## TGGT1_266090 (Transmembrane protein), Toxoplasma gondii

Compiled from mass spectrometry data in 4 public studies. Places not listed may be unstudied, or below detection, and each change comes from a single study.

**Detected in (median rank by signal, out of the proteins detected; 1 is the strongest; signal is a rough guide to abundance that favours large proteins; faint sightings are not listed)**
tachyzoites	#1200 of 4400 (3 studies, 1100 to 1900)
cultured cells	#1300 of 2600 (1 study)

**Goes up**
iron depletion (deferoxamine) vs control [Toxoplasma gondii GT1 tachyzoites purified from infected human foreskin fibroblast cultures]: 1.5× (n=3)